# Cyclohexylamine

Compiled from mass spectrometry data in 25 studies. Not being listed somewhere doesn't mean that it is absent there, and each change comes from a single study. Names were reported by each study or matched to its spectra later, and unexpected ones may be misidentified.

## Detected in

• urine (Homo sapiens) — 2 studies
• feces (Homo sapiens) — 2 studies
• feces (Mus musculus) — 2 studies
• head (Drosophila melanogaster) — 1 study
• cultured cells (Eggerthella lenta) — 1 study
• fruit (Eriobotrya japonica) — 1 study
• cultured cells (Escherichia coli) — 1 study
• cultured cells (Fusobacterium nucleatum) — 1 study
• saliva (Homo sapiens) — 1 study
• jejunum lumen (Homo sapiens) — 1 study
• thyroid (Homo sapiens) — 1 study
• vitreous humor (Homo sapiens) — 1 study
• IMR-90 cells (Homo sapiens) — 1 study
• liver (Macaca fascicularis) — 1 study
• hepatic portal vein serum (Macaca fascicularis) — 1 study
• feces (Mus musculus with Bacteroides acidifaciens) — 1 study
• feces (Mus musculus with Clostridia) — 1 study
• feces (Mus musculus with Escherichia coli) — 1 study
• liver (Mus musculus) — 1 study
• blood plasma (Mus musculus) — 1 study
• portal vein plasma (Mus musculus) — 1 study
• cecal contents (Mus musculus) — 1 study
• hypothalamus (Rattus norvegicus) — 1 study
• adrenal gland (Rattus norvegicus) — 1 study
• cultured cells (Salmonella enterica) — 1 study
• feces (microbial community with Homo sapiens) — 1 study
• feces (microbial community with Mus musculus) — 1 study

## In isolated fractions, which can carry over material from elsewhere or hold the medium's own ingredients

• cultured cells, culture medium (Eggerthella lenta) — 1 study
• culture medium (Homo sapiens) — 1 study
• cultured cells, culture medium (Veillonella parvula) — 1 study

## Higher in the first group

• cecal contents of C57BL/6 mice | DSS colitis (1.5% DSS for 5 days) vs control | 1.9× (n=5)
• anaerobic liquid cultures of Eggerthella lenta (cells and medium) | 48 h vs 6 h of growth in CHG-R medium | 2.1× (n=3)
• anaerobic liquid cultures of Eggerthella lenta (cells and medium) | 48 h vs 6 h of growth in Gifu-R medium | 2.9× (n=3)
• anaerobic liquid cultures of Eggerthella lenta (cells and medium) | 48 h vs 6 h of growth in Mega-R medium | 2.3× (n=3)
• anaerobic liquid cultures of Fusobacterium nucleatum (cells and medium) | 48 h vs 6 h of growth in CHG medium | 3.8× (n=3)
• anaerobic liquid cultures of Fusobacterium nucleatum (cells and medium) | 48 h vs 6 h of growth in Gifu medium | 3.7× (n=3)

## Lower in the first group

• feces of germ-free C57BL/6 mice | Bacteroides acidifaciens colonization vs germ-free | 4.1× (n=4)
• feces of germ-free C57BL/6 mice | Escherichia coli colonization vs germ-free | 4.8× (n=3)

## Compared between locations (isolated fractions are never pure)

• Mus musculus | portal vein vs cardiac plasma, C57BL/6J mice | 1.5× higher (n=6)